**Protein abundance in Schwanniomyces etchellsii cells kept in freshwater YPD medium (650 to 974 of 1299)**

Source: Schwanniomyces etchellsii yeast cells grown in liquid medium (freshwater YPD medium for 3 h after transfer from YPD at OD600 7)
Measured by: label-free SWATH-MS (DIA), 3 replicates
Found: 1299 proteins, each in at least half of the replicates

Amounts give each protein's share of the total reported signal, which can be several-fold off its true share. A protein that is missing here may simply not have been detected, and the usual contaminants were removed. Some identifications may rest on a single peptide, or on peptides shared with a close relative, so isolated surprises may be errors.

Phosphotransferase (NDAI0B06350) from Naumovozyma dairenensis: 0.019%
Importin N-terminal domain-containing protein (KAFR0K01920) from Kazachstania africana: 0.019%
I2JUZ9: 0.018%
Acetyl-CoA hydrolase (KLTH0H08338g) from Lachancea thermotolerans: 0.018%
Elongation factor Tu (CLUG_04475) from Clavispora lusitaniae: 0.018%
Carbonic anhydrase (Piso0_002041) from Pichia sorbitophila: 0.018%
Protein transport protein SEC24 (CLUG_01872) from Clavispora lusitaniae: 0.018%
26S proteasome subunit P45 (CANTEDRAFT_114256) from Candida tenuis: 0.018%
Eukaryotic translation initiation factor 3 subunit A (RPG1) from Scheffersomyces stipitis: 0.018%
Large ribosomal subunit protein mL59 domain-containing protein (CLUG_03475) from Clavispora lusitaniae: 0.018%
DNA-directed RNA polymerases I, II, and III subunit RPABC3 (DEHA2G22902g) from Debaryomyces hansenii: 0.018%
4-amino-5-hydroxymethyl-2-methylpyrimidine phosphate synthase (KLLA0_C19085g) from Kluyveromyces lactis: 0.018%
Probable electron transfer flavoprotein subunit beta (Piso0_000952) from Pichia sorbitophila: 0.018%
A0A510NXF9: 0.018%
Isocitrate dehydrogenase [NAD] subunit 1, mitochondrial (CANTEDRAFT_105347) from Candida tenuis: 0.018%
Rab GDP dissociation inhibitor (Piso0_005020) from Pichia sorbitophila: 0.018%
Coatomer subunit beta (DEHA2F19272g) from Debaryomyces hansenii: 0.018%
Plasma membrane ATPase (CANTEDRAFT_122984) from Candida tenuis: 0.018%
arginine--tRNA ligase (BRENAR_LOCUS751) from Brettanomyces naardenensis: 0.018%
Peptidyl-prolyl cis-trans isomerase (CPR3) from Komagataella phaffii: 0.018%
Adenylosuccinate lyase (BRENAR_LOCUS3620) from Brettanomyces naardenensis: 0.018%
alcohol dehydrogenase (HPODL_03666) from Ogataea parapolymorpha: 0.018%
glycine--tRNA ligase (DEHA2E07722g) from Debaryomyces hansenii: 0.018%
Transmembrane 9 superfamily member (DEHA2E16258g) from Debaryomyces hansenii: 0.018%
Plasma membrane ATPase (PMA1) from Scheffersomyces stipitis: 0.018%
40S ribosomal protein S21 (BN7_4267) from Wickerhamomyces ciferrii: 0.018%
H/ACA ribonucleoprotein complex subunit CBF5 (Piso0_001595) from Pichia sorbitophila: 0.017%
Peroxisomal hydratase-dehydrogenase-epimerase (WICANDRAFT_80566) from Wickerhamomyces anomalus: 0.017%
Acetyltransferase component of pyruvate dehydrogenase complex (PGUG_00150) from Meyerozyma guilliermondii: 0.017%
Carnitine O-acetyltransferase, mitochondrial (Piso0_004958) from Pichia sorbitophila: 0.017%
Cell division control protein 42 homolog (DEHA2G14168g) from Debaryomyces hansenii: 0.017%
Inorganic pyrophosphatase (PaG_05574) from Moesziomyces aphidis: 0.017%
RRM domain-containing protein (CAALFM_C100160CA) from Candida albicans: 0.017%
Succinate dehydrogenase cytochrome B subunit, mitochondrial (HPODL_01634) from Ogataea parapolymorpha: 0.017%
5'-3' exoribonuclease 1 (Piso0_003552) from Pichia sorbitophila: 0.017%
Proteasome subunit alpha type (Piso0_002723) from Pichia sorbitophila: 0.017%
ABR131Wp (AGOS_ABR131W) from Eremothecium gossypii: 0.017%
Protein transport protein SEC23 (SEC23) from Kluyveromyces marxianus: 0.017%
Fructose-1,6-bisphosphatase (DEHA2F01100g) from Debaryomyces hansenii: 0.017%
Vacuolar proton pump subunit B (BRENAR_LOCUS5046) from Brettanomyces naardenensis: 0.017%
Ade5,7 phosphoribosylamine-glycine ligase and phosphoribosylformylglycinamidine cyclo-ligase (CORT_0A07690) from Candida orthopsilosis: 0.017%
Piso0_000992 protein (Piso0_000992) from Pichia sorbitophila: 0.017%
Osmotic stress induced protein (GRP2.3) from Scheffersomyces stipitis: 0.017%
Ribosomal protein/NADH dehydrogenase domain-containing protein (PGUG_00372) from Meyerozyma guilliermondii: 0.017%
NADPH--cytochrome P450 reductase (DEHA2G17578g) from Debaryomyces hansenii: 0.017%
Succinate--CoA ligase [ADP-forming] subunit beta, mitochondrial (CANTEDRAFT_115820) from Candida tenuis: 0.017%
Cytochrome c oxidase subunit 4, mitochondrial (KAFR0C02960) from Kazachstania africana: 0.017%
A0A510PAG1: 0.017%
Phenylalanine--tRNA ligase beta subunit (HPODL_00119) from Ogataea parapolymorpha: 0.017%
Plasma membrane ATPase (G210_3537) from Candida maltosa: 0.017%
Glycogen [starch] synthase (CANTEDRAFT_131596) from Candida tenuis: 0.016%
Piso0_001571 protein (Piso0_001571) from Pichia sorbitophila: 0.016%
Vacuolar proton pump subunit B (Piso0_001775) from Pichia sorbitophila: 0.016%
Cytochrome c oxidase subunit 2 (cox2) from Pichia sorbitophila: 0.016%
D-xylose reductase [NAD(P)H] (XYL1) from Candida tropicalis: 0.016%
DEHA2F20152p (DEHA2F20152g) from Debaryomyces hansenii: 0.016%
DEHA2A13200p (DEHA2A13200g) from Debaryomyces hansenii: 0.016%
60S ribosomal (Large subunit) protein, mitochondrial, putative (G210_2309) from Candida maltosa: 0.016%
Yta12 protein (CORT_0A12440) from Candida orthopsilosis: 0.016%
homoisocitrate dehydrogenase (G210_0349) from Candida maltosa: 0.016%
Citrate synthase (Piso0_003344) from Pichia sorbitophila: 0.016%
DEHA2D18634p (DEHA2D18634g) from Debaryomyces hansenii: 0.016%
Glutathione peroxidase (DEHA2F09526g) from Debaryomyces hansenii: 0.016%
Serine/threonine-protein phosphatase (Piso0_003910) from Pichia sorbitophila: 0.016%
Threonine synthase (CLUG_03293) from Clavispora lusitaniae: 0.016%
Vacuolar protein sorting-associated protein 1 (DEHA2E12232g) from Debaryomyces hansenii: 0.016%
Elongation factor 3 (CTRG_02678) from Candida tropicalis: 0.016%
Ornithine aminotransferase (CAR2) from Candida albicans: 0.016%
S6E3E0: 0.015%
Ubiquitin-conjugating enzyme E2 1 (Piso0_000027) from Pichia sorbitophila: 0.015%
Aconitate hydratase, mitochondrial (PGUG_00102) from Meyerozyma guilliermondii: 0.015%
Large ribosomal subunit protein uL23 (PICST_61259) from Scheffersomyces stipitis: 0.015%
Sulfite reductase [NADPH] subunit beta (CAWG_04360) from Candida albicans: 0.015%
A0A512U7M4: 0.015%
A0A202G4P1: 0.015%
Clathrin heavy chain (CANTEDRAFT_106122) from Candida tenuis: 0.015%
Polyadenylate-binding protein (CAWG_01047) from Candida albicans: 0.015%
T-complex protein 1 subunit alpha (AWRI3580_g1191) from Hanseniaspora uvarum: 0.015%
Eukaryotic translation initiation factor 5A (CORT_0F03500) from Candida orthopsilosis: 0.015%
amidophosphoribosyltransferase (PSEUBRA_SCAF20g03094) from Kalmanozyma brasiliensis: 0.015%
Actin-related protein 3 (Cd36_21590) from Candida dubliniensis: 0.015%
Ribose-5-phosphate isomerase (CANTEDRAFT_106592) from Candida tenuis: 0.015%
Sulfate adenylyltransferase (Piso0_000278) from Pichia sorbitophila: 0.015%
Histone H2B (CORT_0B08290) from Candida orthopsilosis: 0.015%
Isopropylmalate dehydrogenase-like domain-containing protein (D0864_16520) from Hortaea werneckii: 0.015%
Carbohydrate kinase FGGY C-terminal domain-containing protein (PGUG_03203) from Meyerozyma guilliermondii: 0.015%
Large ribosomal subunit protein uL13m (CANTEDRAFT_100734) from Candida tenuis: 0.014%
Lysine--tRNA ligase (KRS1) from Scheffersomyces stipitis: 0.014%
glutamine--fructose-6-phosphate transaminase (isomerizing) (W97_04235) from Coniosporium apollinis: 0.014%
3-deoxy-7-phosphoheptulonate synthase (LELG_01117) from Lodderomyces elongisporus: 0.014%
A0A510P4K6: 0.014%
homocitrate synthase (DEHA2D13222g) from Debaryomyces hansenii: 0.014%
Squalene monooxygenase (G210_4122) from Candida maltosa: 0.014%
5-methyltetrahydropteroyltriglutamate--homocysteine S-methyltransferase (Piso0_001502) from Pichia sorbitophila: 0.014%
Fatty acid desaturase domain-containing protein (G210_4054) from Candida maltosa: 0.014%
Translocase of outer membrane 40 kDa subunit (KLTH0A05830g) from Lachancea thermotolerans: 0.014%
NADH-ubiquinone oxidoreductase 78 kDa subunit, mitochondrial (CANTEDRAFT_100509) from Candida tenuis: 0.014%
Sphingolipid long chain base-responsive protein LSP1 (B9J08_002459) from Candidozyma auris: 0.014%
Piso0_005205 protein (Piso0_005205) from Pichia sorbitophila: 0.014%
Mannose-6-phosphate isomerase (CLUG_04184) from Clavispora lusitaniae: 0.014%
Eukaryotic translation initiation factor 3 subunit G (Piso0_001941) from Pichia sorbitophila: 0.014%
arginine--tRNA ligase (KAFR0A05540) from Kazachstania africana: 0.014%
Small ribosomal subunit protein uS8m (Piso0_005323) from Pichia sorbitophila: 0.014%
Nucleolar protein 58 (Piso0_000958) from Pichia sorbitophila: 0.014%
Small ribosomal subunit protein uS3 (G210_0618) from Candida maltosa: 0.013%
Mitochondrial import inner membrane translocase subunit (CAWG_03580) from Candida albicans: 0.013%
Piso0_002566 protein (Piso0_002566) from Pichia sorbitophila: 0.013%
NADH:ubiquinone reductase (non-electrogenic) (PGUG_02433) from Meyerozyma guilliermondii: 0.013%
Succinate dehydrogenase assembly factor 2, mitochondrial (BRENAR_LOCUS3089) from Brettanomyces naardenensis: 0.013%
Large ribosomal subunit protein mL40 (DEHA2G14014g) from Debaryomyces hansenii: 0.013%
DEHA2G06050p (DEHA2G06050g) from Debaryomyces hansenii: 0.013%
Cysteine synthase 1 (DEHA2F16236g) from Debaryomyces hansenii: 0.013%
A0A510NZV7: 0.013%
Septin (CDC12) from Candida albicans: 0.013%
Alanine--tRNA ligase (TPHA0H02750) from Tetrapisispora phaffii: 0.013%
A0A510P4P4: 0.013%
Cystathionine beta-synthase (Piso0_004849) from Pichia sorbitophila: 0.013%
Small ribosomal subunit protein uS9 (RPS16) from Scheffersomyces stipitis: 0.013%
NADP-dependent 3-hydroxy acid dehydrogenase (CLUG_02110) from Clavispora lusitaniae: 0.013%
Serine--tRNA ligase, cytoplasmic (PGUG_00691) from Meyerozyma guilliermondii: 0.013%
ATP-dependent RNA helicase DBP2 (HPODL_02525) from Ogataea parapolymorpha: 0.013%
Threonine--tRNA ligase, cytoplasmic (SOCG_00122) from Schizosaccharomyces octosporus: 0.013%
Pyrroline-5-carboxylate reductase (CANTEDRAFT_116934) from Candida tenuis: 0.013%
alpha,alpha-trehalose-phosphate synthase (UDP-forming) (PaG_01978) from Moesziomyces aphidis: 0.013%
Enoyl reductase (ER) domain-containing protein (PGUG_04220) from Meyerozyma guilliermondii: 0.013%
DnaJ like subfamily A member 2 (W97_03442) from Coniosporium apollinis: 0.013%
DEHA2B05764p (DEHA2B05764g) from Debaryomyces hansenii: 0.013%
DEHA2F03564p (DEHA2F03564g) from Debaryomyces hansenii: 0.013%
40S ribosomal protein S6 (RPS6A) from Komagataella phaffii: 0.013%
proline--tRNA ligase (Piso0_003531) from Pichia sorbitophila: 0.013%
Obg-like ATPase 1 (OLA1) from Debaryomyces hansenii: 0.013%
Elongation factor 3 (CLUG_05845) from Clavispora lusitaniae: 0.013%
NADH-ubiquinone oxidoreductase chain 5 (nad5) from Candida tropicalis: 0.012%
ATP synthase F(0) complex subunit e, mitochondrial (G210_2163) from Candida maltosa: 0.012%
beta-ketoacyl-[acyl-carrier-protein] synthase I (LELG_02891) from Lodderomyces elongisporus: 0.012%
Inosine-5'-monophosphate dehydrogenase (G210_1330) from Candida maltosa: 0.012%
Glycogen [starch] synthase (DEHA2B05896g) from Debaryomyces hansenii: 0.012%
Eukaryotic translation initiation factor 3 subunit C (MPUL0A08460) from Metschnikowia aff.: 0.012%
Pentafunctional AROM polypeptide (ARO1) from Wickerhamomyces ciferrii: 0.012%
4Fe-4S ferredoxin-type domain-containing protein (PGUG_05115) from Meyerozyma guilliermondii: 0.012%
glutamate--tRNA ligase (SYE1) from Scheffersomyces stipitis: 0.012%
ATP-dependent RNA helicase SUB2 (CANINC_000839) from Pichia inconspicua: 0.012%
Rpb11 RNA polymerase II subunit (CORT_0B11110) from Candida orthopsilosis: 0.012%
Proteasome subunit beta (PICST_41720) from Scheffersomyces stipitis: 0.012%
Mitochondrial ribosomal protein S19 (LELG_05414) from Lodderomyces elongisporus: 0.012%
Serine/threonine-protein phosphatase (CLUG_02007) from Clavispora lusitaniae: 0.012%
A0A512UHU8: 0.012%
A0A510NY80: 0.012%
Piso0_000092 protein (Piso0_000092) from Pichia sorbitophila: 0.012%
26S proteasome regulatory subunit RPN1 (CPAR2_202670) from Candida parapsilosis: 0.012%
Glycine cleavage system P protein (CTRG_03178) from Candida tropicalis: 0.012%
S6E934: 0.012%
A0A510PC04: 0.011%
A0A510NYV3: 0.011%
A0A512U5P6: 0.011%
fumarate hydratase (LELG_02975) from Lodderomyces elongisporus: 0.011%
Phospho-2-dehydro-3-deoxyheptonate aldolase (Piso0_000744) from Pichia sorbitophila: 0.011%
Homocysteine/cysteine synthase (Piso0_002618) from Pichia sorbitophila: 0.011%
Homoserine dehydrogenase (DEHA2F01298g) from Debaryomyces hansenii: 0.011%
Nuclear cap-binding protein complex subunit 1 (CaGCR3) from Candida albicans: 0.011%
Rab GDP dissociation inhibitor (GDI1) from Candida glabrata: 0.011%
Coatomer subunit beta (CORT_0D05370) from Candida orthopsilosis: 0.011%
Large ribosomal subunit protein uL23m (MRP20) from Kluyveromyces marxianus: 0.011%
DEHA2E23078p (DEHA2E23078g) from Debaryomyces hansenii: 0.011%
Branched-chain-amino-acid aminotransferase (G210_0549) from Candida maltosa: 0.011%
Homoaconitase, mitochondrial (CORT_0B00840) from Candida orthopsilosis: 0.011%
Serine hydroxymethyltransferase (Ecym_1505) from Eremothecium cymbalariae: 0.011%
glutamine--fructose-6-phosphate transaminase (isomerizing) (GFA1) from Wickerhamomyces ciferrii: 0.011%
Importin subunit beta-3 (CLUG_05426) from Clavispora lusitaniae: 0.011%
Aconitate hydratase, mitochondrial (CAWG_02112) from Candida albicans: 0.011%
40S ribosomal protein S8 (NCAS0A14420) from Naumovozyma castellii: 0.011%
DEHA2E10384p (DEHA2E10384g) from Debaryomyces hansenii: 0.011%
I2JVW4: 0.011%
Uncharacterized protein (CANTEDRAFT_131760) from Candida tenuis: 0.011%
Aspartate--tRNA ligase, cytoplasmic (G210_0788) from Candida maltosa: 0.011%
Pescadillo homolog (MPUL0A06150) from Metschnikowia aff.: 0.01%
FK506-binding protein (PICST_78835) from Scheffersomyces stipitis: 0.01%
S-(hydroxymethyl)glutathione dehydrogenase (CC85DRAFT_287882) from Cutaneotrichosporon oleaginosum: 0.01%
Large ribosomal subunit protein bL33m (DEHA2D01848g) from Debaryomyces hansenii: 0.01%
Probable metalloprotease ARX1 (G210_2860) from Candida maltosa: 0.01%
T-complex protein 1 subunit gamma (BON22_4955) from Cyberlindnera fabianii: 0.01%
dihydrolipoyllysine-residue succinyltransferase (PGUG_03476) from Meyerozyma guilliermondii: 0.01%
Putative ABC transporter (G210_0506) from Candida maltosa: 0.01%
Isocitrate dehydrogenase [NADP] (DEHA2E22748g) from Debaryomyces hansenii: 0.01%
A0A512UKM9: 0.01%
DEHA2F21384p (DEHA2F21384g) from Debaryomyces hansenii: 0.01%
NADH-ubiquinone oxidoreductase 78 kDa subunit, mitochondrial (CNB01310) from Cryptococcus deneoformans: 0.01%
T-complex protein 1 subunit alpha (DEHA2G14212g) from Debaryomyces hansenii: 0.01%
Small ribosomal subunit protein uS10 domain-containing protein (CTRG_05603) from Candida tropicalis: 0.01%
RRM domain-containing protein (CLUG_04544) from Clavispora lusitaniae: 0.01%
Uncharacterized protein (PICST_88728) from Scheffersomyces stipitis: 0.01%
Profilin (PGUG_04431) from Meyerozyma guilliermondii: 0.01%
Vacuolar protein 8 (CANTEDRAFT_113486) from Candida tenuis: 0.01%
3'(2'),5'-bisphosphate nucleotidase (BON22_2357) from Cyberlindnera fabianii: 0.01%
Translation initiation factor eIF1 (SUI1) from Candida albicans: 0.01%
ATP-dependent RNA helicase SUB2 (CORT_0E02230) from Candida orthopsilosis: 0.01%
Eukaryotic translation initiation factor 2A (Piso0_002854) from Pichia sorbitophila: 0.01%
ARAD1C19008p (GNLVRS02_ARAD1C19008g) from Blastobotrys adeninivorans: 0.01%
Prohibitin (Piso0_000698) from Pichia sorbitophila: 0.0099%
leucine--tRNA ligase (NDAI0E01140) from Naumovozyma dairenensis: 0.0099%
A0A512UD62: 0.0099%
Ribonucleoside-diphosphate reductase (Piso0_001007) from Pichia sorbitophila: 0.0098%
Fimbrin (G210_1415) from Candida maltosa: 0.0096%
Glycine cleavage system P protein (GCV2) from Scheffersomyces stipitis: 0.0096%
3-isopropylmalate dehydrogenase (CaJ7.0053) from Candida albicans: 0.0095%
Serine/threonine-protein phosphatase (PGUG_00562) from Meyerozyma guilliermondii: 0.0095%
Cytochrome c oxidase subunit (CANTEDRAFT_116840) from Candida tenuis: 0.0095%
Pyruvate kinase (pyk1) from Cyberlindnera jadinii: 0.0095%
S6EFV2: 0.0094%
Polyadenylate-binding protein (Piso0_001626) from Pichia sorbitophila: 0.0094%
Aconitate hydratase, mitochondrial (CTRG_00642) from Candida tropicalis: 0.0094%
T-complex protein 1 subunit delta (CCT4) from Scheffersomyces stipitis: 0.0094%
Phosphotyrosine protein phosphatase (ltp1) from Candida albicans: 0.0093%
DEHA2G10802p (DEHA2G10802g) from Debaryomyces hansenii: 0.0093%
Obg-like ATPase 1 (YBR025C) from Saccharomyces kudriavzevii: 0.0093%
Coatomer subunit alpha (DEHA2D15554g) from Debaryomyces hansenii: 0.0093%
Dihydrolipoyl dehydrogenase (Piso0_002865) from Pichia sorbitophila: 0.0092%
Peroxidase (PGUG_02657) from Meyerozyma guilliermondii: 0.0092%
Pyrimidine-specific carbamoyl phosphate synthase-aspartate carbamoyl transferase (MPUL0B11250) from Metschnikowia aff.: 0.0092%
Hsp70 family ATPase (SSC1) from Komagataella phaffii: 0.0091%
Large ribosomal subunit protein mL44 (Piso0_005065) from Pichia sorbitophila: 0.0091%
A0A512UEL1: 0.0091%
NADH dehydrogenase [ubiquinone] iron-sulfur protein 4, mitochondrial (Piso0_003362) from Pichia sorbitophila: 0.0091%
Glycerol-3-phosphate dehydrogenase (CLUG_03755) from Clavispora lusitaniae: 0.0091%
A0A510PC00: 0.009%
A0A510P2C0: 0.009%
Eukaryotic translation initiation factor 6 (TIF6) from Debaryomyces hansenii: 0.0089%
cAMP-dependent protein kinase regulatory subunit (Piso0_001907) from Pichia sorbitophila: 0.0089%
arginine--tRNA ligase (Piso0_000927) from Pichia sorbitophila: 0.0089%
Phosphotransferase (MPUL0C03030) from Metschnikowia aff.: 0.0088%
Probable ATP-dependent transporter, putative (Cd36_22210) from Candida dubliniensis: 0.0088%
Cysteine desulfurase, mitochondrial (Piso0_001577) from Pichia sorbitophila: 0.0088%
A0A510NZY6: 0.0087%
ABC transporter domain-containing protein (CLUG_02179) from Clavispora lusitaniae: 0.0087%
CDP-alcohol phosphatidyltransferase class-I family protein (CLUG_03637) from Clavispora lusitaniae: 0.0086%
Elongation factor G, mitochondrial (MEF1) from Candida tenuis: 0.0086%
A0A510P1Z6: 0.0086%
Cystathionine beta-synthase (CLUG_00057) from Clavispora lusitaniae: 0.0086%
S6EZS6: 0.0086%
Cwh43 sensor/transporter protein (CORT_0A03130) from Candida orthopsilosis: 0.0086%
Inositol-3-phosphate synthase (DEHA2G05962g) from Debaryomyces hansenii: 0.0084%
Pyruvate decarboxylase (AWRI3580_g175) from Hanseniaspora uvarum: 0.0084%
Coatomer subunit alpha (HPODL_03310) from Ogataea parapolymorpha: 0.0084%
DNA-directed RNA polymerase subunit beta (Piso0_000931) from Pichia sorbitophila: 0.0084%
Dolichyl-phosphate-mannose--protein mannosyltransferase (LELG_03013) from Lodderomyces elongisporus: 0.0084%
A0A510P5W0: 0.0083%
60S ribosomal protein L35 (CANTEDRAFT_95315) from Candida tenuis: 0.0083%
Vacuolar protein sorting-associated protein 1 (CANTEDRAFT_109669) from Candida tenuis: 0.0083%
Proteasome subunit beta (PRE4) from Scheffersomyces stipitis: 0.0083%
Sidoreflexin (DEHA2F11154g) from Debaryomyces hansenii: 0.0082%
Protein URE2 (B9J08_001170) from Candidozyma auris: 0.0082%
Adenylosuccinate lyase (Cd36_31680) from Candida dubliniensis: 0.0082%
Protein involved in nonallelic heterokaryon incompatibility (HET1) from Scheffersomyces stipitis: 0.0082%
ATP-dependent RNA helicase DHH1 (CORT_0A07540) from Candida orthopsilosis: 0.0081%
Piso0_004415 protein (Piso0_004415) from Pichia sorbitophila: 0.0081%
Metal resistance protein YCF1 (CTRG_05023) from Candida tropicalis: 0.008%
A0A512UBA5: 0.008%
Histidine biosynthesis trifunctional protein (CANTEDRAFT_99329) from Candida tenuis: 0.008%
Small ribosomal subunit protein eS1 (Piso0_003916) from Pichia sorbitophila: 0.008%
Yrb1 protein (CORT_0A03800) from Candida orthopsilosis: 0.008%
Proteasome subunit beta (G210_1024) from Candida maltosa: 0.0079%
V-type proton ATPase subunit (VMA6) from Scheffersomyces stipitis: 0.0079%
Threonine--tRNA ligase, cytoplasmic (CANTEDRAFT_104082) from Candida tenuis: 0.0079%
AMP deaminase (CENPK1137D_418) from Saccharomyces cerevisiae: 0.0079%
PRA1 family protein (B9J08_000603) from Candidozyma auris: 0.0079%
Inositol hexakisphosphate and diphosphoinositol-pentakisphosphate kinase (DEHA2B08118g) from Debaryomyces hansenii: 0.0079%
uS12 prolyl 3,4-dihydroxylase (TPA1) from Kluyveromyces marxianus: 0.0079%
NADH-ubiquinone oxidoreductase chain 3 (nad3) from Millerozyma farinosa: 0.0079%
Prohibitin (CORT_0C05030) from Candida orthopsilosis: 0.0078%
Citrate transporter-like domain-containing protein (G7K_2659-t1) from Saitoella complicata: 0.0078%
Arginine biosynthesis bifunctional protein ArgJ, mitochondrial (ARG7) from Sugiyamaella lignohabitans: 0.0078%
Phosphoribosylaminoimidazole-succinocarboxamide synthase (MPUL0D08170) from Metschnikowia aff.: 0.0078%
Imidazole glycerol phosphate synthase hisHF (HIS7) from Candida dubliniensis: 0.0077%
ATPase V1 complex subunit H C-terminal domain-containing protein (CTRG_00555) from Candida tropicalis: 0.0077%
Fatty acid synthase subunit beta (FAS1) from Candida viswanathii: 0.0077%
leucine--tRNA ligase (CDC60) from Sugiyamaella lignohabitans: 0.0076%
2-oxoglutarate dehydrogenase, mitochondrial (KGD1) from Scheffersomyces stipitis: 0.0076%
Mitochondrial import inner membrane translocase subunit TIM44 (CANINC_001140) from Pichia inconspicua: 0.0076%
Large ribosomal subunit protein uL14m (CORT_0E04890) from Candida orthopsilosis: 0.0076%
DEHA2F22198p (DEHA2F22198g) from Debaryomyces hansenii: 0.0076%
Tryptophan synthase (CTRG_04034) from Candida tropicalis: 0.0075%
assimilatory sulfite reductase (NADPH) (G210_2628) from Candida maltosa: 0.0075%
CCT-theta (DEHA2A13288g) from Debaryomyces hansenii: 0.0075%
Peptide chain release factor eRF/aRF subunit 1 (CANTEDRAFT_130352) from Candida tenuis: 0.0075%
MIF4G domain-containing protein (PGUG_03746) from Meyerozyma guilliermondii: 0.0075%
Coatomer subunit beta' (PGUG_05787) from Meyerozyma guilliermondii: 0.0074%
A0A512U881: 0.0074%
3-isopropylmalate dehydratase (CORT_0A00440) from Candida orthopsilosis: 0.0073%
Obg-like ATPase 1 (Piso0_002211) from Pichia sorbitophila: 0.0073%
Malic enzyme (CLUG_05483) from Clavispora lusitaniae: 0.0073%
DEHA2A12628p (DEHA2A12628g) from Debaryomyces hansenii: 0.0072%
Multifunctional tryptophan biosynthesis protein (CTRG_03500) from Candida tropicalis: 0.0072%
Proteasome subunit alpha type (PAS_chr4_0506) from Komagataella phaffii: 0.0072%
Septin-type G domain-containing protein (CLUG_01398) from Clavispora lusitaniae: 0.0072%
Presequence translocated-associated motor subunit PAM17 (BN7_4604) from Wickerhamomyces ciferrii: 0.0071%
Eukaryotic peptide chain release factor GTP-binding subunit (SUP35) from Candida albicans: 0.0071%
Importin N-terminal domain-containing protein (PGUG_03138) from Meyerozyma guilliermondii: 0.0071%
Actin-related protein 2/3 complex subunit 4 (Piso0_005740) from Pichia sorbitophila: 0.0071%
Mitochondrial aspartate-glutamate transporter AGC1 (PGUG_01049) from Meyerozyma guilliermondii: 0.0071%
A0A510NZ15: 0.007%
FACT complex subunit POB3 (PGUG_00729) from Meyerozyma guilliermondii: 0.007%
Mitochondrial thiamine pyrophosphate carrier 1 (SFC1) from Scheffersomyces stipitis: 0.007%
Vacuolar protein sorting-associated protein 1 (CTRG_05373) from Candida tropicalis: 0.007%
D-lactate dehydratase (KLLA0_D00682g) from Kluyveromyces lactis: 0.007%
COPII vesicle coat, Nup84 nuclear pore sub-complex and Seh1-associated (SEA) complex subunit (SEC13) from Komagataella phaffii: 0.007%
Piso0_003882 protein (Piso0_003882) from Pichia sorbitophila: 0.0069%
homocitrate synthase (CORT_0B06650) from Candida orthopsilosis: 0.0069%
Lipoyl synthase, mitochondrial (Piso0_002546) from Pichia sorbitophila: 0.0069%
Coatomer subunit beta' (LELG_04874) from Lodderomyces elongisporus: 0.0069%
Protein CAF40 (CAF40) from Kluyveromyces marxianus: 0.0068%
Homoserine dehydrogenase (CORT_0B07880) from Candida orthopsilosis: 0.0068%
Multifunctional fusion protein (CORT_0F01570) from Candida orthopsilosis: 0.0068%
A0A512UGT3: 0.0068%
Tubulin beta chain (CORT_0B07090) from Candida orthopsilosis: 0.0067%
Piso0_000290 protein (Piso0_000290) from Pichia sorbitophila: 0.0067%
Imidazole glycerol phosphate synthase hisHF (PGUG_00207) from Meyerozyma guilliermondii: 0.0067%
A0A510NZ57: 0.0067%
Uncharacterized protein (B9J08_002608) from Candidozyma auris: 0.0066%
Ribosome assembly factor mrt4 (CTRG_05764) from Candida tropicalis: 0.0066%
Catabolic 3-dehydroquinase (DQD1) from Candida maltosa: 0.0066%
40S ribosomal protein S13 (AWRI3580_g3720) from Hanseniaspora uvarum: 0.0065%
DEHA2F15246p (DEHA2F15246g) from Debaryomyces hansenii: 0.0064%
ATP-dependent RNA helicase DHH1 (Piso0_005086) from Pichia sorbitophila: 0.0064%
Ubiquitin fusion degradation protein 1 (PGUG_02997) from Meyerozyma guilliermondii: 0.0063%
Uncharacterized protein (PGUG_00736) from Meyerozyma guilliermondii: 0.0063%